PF3D7_0411100 – Mediator of RNA polymerase II transcription subunit 8, putative, Plasmodium falciparum

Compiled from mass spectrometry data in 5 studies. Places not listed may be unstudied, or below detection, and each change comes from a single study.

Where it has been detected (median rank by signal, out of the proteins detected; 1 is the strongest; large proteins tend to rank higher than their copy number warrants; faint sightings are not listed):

cultured cells	#1500 of 3800 (2 studies, 1000 to 2000)
cultured cells (Plasmodium falciparum with Homo sapiens)	#1600 of 2500 (1 study)
asexual blood stage (Plasmodium falciparum with Homo sapiens)	#3200 of 5900 (1 study)
gametocytes	#3200 of 4700 (1 study)

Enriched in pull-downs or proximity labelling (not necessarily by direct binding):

PfSAMS-GFP-BirA pull-down vs wild-type NF54 control pull-down, in streptavidin pull-downs from schizont-stage Plasmodium falciparum NF54 parasites cultured in human erythrocytes: quantified only in PfSAMS BioID (n=3)